Title: Parva (Alpha-parvin) in Rattus norvegicus

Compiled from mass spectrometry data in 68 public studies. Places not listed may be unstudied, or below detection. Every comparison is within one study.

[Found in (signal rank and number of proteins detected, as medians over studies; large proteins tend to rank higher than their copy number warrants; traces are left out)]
• lung: no. 410 of 5100 (3 studies, 410 to 960)
• glomerulus: no. 820 of 6200 (1 study)
• cardiac fibroblasts: no. 560 of 2800 (1 study)
• bone marrow mesenchymal stromal cells: no. 1000 of 7300 (1 study)
• cultured neuronal cells: no. 1100 of 6300 (1 study)
• right atrium: no. 1000 of 5700 (1 study)
• cardiomyocytes: no. 830 of 3500 (4 studies, 680 to 1500)
• left atrium: no. 1100 of 5600 (1 study)
• colon: no. 640 of 1800 (1 study)
• astrocytes: no. 730 of 2200 (2 studies, 540 to 920)
• cardiomyocyte-neuron co-culture: no. 790 of 2500 (1 study)
• kidney tubules: no. 1200 of 5900 (1 study)
• Sertoli cells: no. 1100 of 4400 (1 study)
• kidney: no. 1100 of 4000 (6 studies, 1000 to 2300)
• left ventricle: no. 1300 of 5400 (1 study)
• right ventricle: no. 1300 of 5300 (1 study)
• trigeminal ganglion: no. 1300 of 4800 (1 study)
• biotube graft: no. 770 of 1600 (1 study)
• ovary: no. 1000 of 2400 (1 study)
• heart: no. 1300 of 4000 (11 studies, middle half 1200 to 1500)
• spleen: no. 1100 of 2600 (1 study)
• C6 cells: no. 800 of 1300 (1 study)
• heart ventricle: no. 1100 of 2100 (1 study)
• heart left ventricle: no. 1400 of 3300 (4 studies, 1000 to 1900)
• liver: no. 1400 of 3400 (11 studies, middle half 1300 to 1500)
• cochlea: no. 1100 of 2000 (1 study)
• INS-1 832/13 cells: no. 1400 of 3200 (1 study)
• neurointermediate lobe of pituitary: no. 2200 of 7400 (2 studies, 1600 to 2900)
• submandibular gland: no. 1900 of 4700 (1 study)
• primitive heart tube: no. 2500 of 7100 (1 study)
• PC12 cells: no. 1600 of 2900 (2 studies, 780 to 2500)
• R28 cells: no. 2000 of 4200 (1 study)
• INS-1E cells: no. 2600 of 6300 (2 studies, 1600 to 3600)
• RCS cells: no. 1900 of 3400 (1 study)
• testis: no. 1800 of 2900 (1 study)
• skeletal muscle: no. 2300 of 3400 (1 study)
• spinal cord: no. 2800 of 4900 (3 studies, 1800 to 3000)
• lateral septum: no. 2400 of 3800 (1 study)
• atrial cardiomyocytes: no. 2600 of 4400 (1 study)
• NR8383 cells: no. 3100 of 6000 (1 study)
• frontal cortex: no. 3600 of 6700 (1 study)
• hippocampus: no. 4100 of 8500 (2 studies, 3500 to 4700)
• heart primordium: no. 3800 of 7200 (1 study)

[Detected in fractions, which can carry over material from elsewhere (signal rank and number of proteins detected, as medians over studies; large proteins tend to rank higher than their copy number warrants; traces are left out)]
• L6 myoblasts, membranes: no. 1700 of 6200 (1 study)
• INS-1E cells, cytoplasm: no. 2000 of 6800 (1 study)

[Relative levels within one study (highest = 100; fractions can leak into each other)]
• lung 100, kidney 33, spleen 20, heart 19, down to brain 6
• lung 100, kidney 38, skeletal muscle 26, testis 8
• microvascular fragment spheroids 100, tumor cell spheroids 65, angiotumoroids 46
• fractions of INS-1E cells: cytoplasm 100, whole 52, nucleus 11, membranes 5

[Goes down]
• angiotumoroid (tumor cells plus microvascular fragments) vs microvascular fragment spheroid [angiotumoroids of primary rat breast tumor cells co-cultured with adipose-derived microvascular fragments in low-attachment culture vs spheroids of rat adipose-derived microvascular fragments grown in low-attachment culture]: 2.1-fold (n=4)

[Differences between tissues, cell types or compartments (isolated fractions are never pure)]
• cytoplasm vs total lysate [Rattus norvegicus INS-1E cells]: 1.5-fold higher (n=3)
• membrane fraction vs total lysate [Rattus norvegicus INS-1E cells]: 12-fold lower (n=3)
• nucleus vs total lysate [Rattus norvegicus INS-1E cells]: 4.5-fold lower (n=3)
• kidney vs lung [Rattus norvegicus]: 2.8-fold lower (n=8, technical repeats)
• kidney vs liver [Rattus norvegicus]: 1.6-fold higher (n=3)
• tubules vs glomeruli, after ex vivo perifusion [Rattus norvegicus]: 1.7-fold lower (n=3)
• lung vs kidney [Rattus norvegicus]: 2.5-fold higher (n=4)
• testis vs kidney [Rattus norvegicus]: 4.5-fold lower (n=4)

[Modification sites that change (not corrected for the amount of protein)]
• S28 phosphorylation (Q9HB97): hyperosmotic stress vs untreated [differentiated rat L6 myotubes]: 5.2-fold higher (n=3)